**Bos taurus TBC1D15 – TBC1 domain family member 15**

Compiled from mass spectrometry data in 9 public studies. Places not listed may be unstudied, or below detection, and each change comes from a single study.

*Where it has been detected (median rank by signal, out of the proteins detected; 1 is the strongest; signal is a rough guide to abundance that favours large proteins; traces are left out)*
- MDBK cells; no. 1400 of 3100 (1 study)
- 8-12 cell embryo; no. 990 of 1600 (1 study)
- submandibular gland; no. 1400 of 3100 (1 study)
- MDBK cells (Bos taurus with Caprine alphaherpesvirus 1); no. 1500 of 3100 (1 study)
- granulosa cells; no. 1700 of 4100 (1 study)
- myoblasts; no. 1900 of 4800 (1 study)
- arcuate nucleus; no. 1800 of 4300 (1 study)
- anterior pituitary; no. 2400 of 3800 (1 study)
- testis; no. 2900 of 4400 (1 study)

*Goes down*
- estrous cycle day 8-12 vs day 5-7 — corpus luteum of German Fleckvieh dairy cows — 1.7-fold (n=8)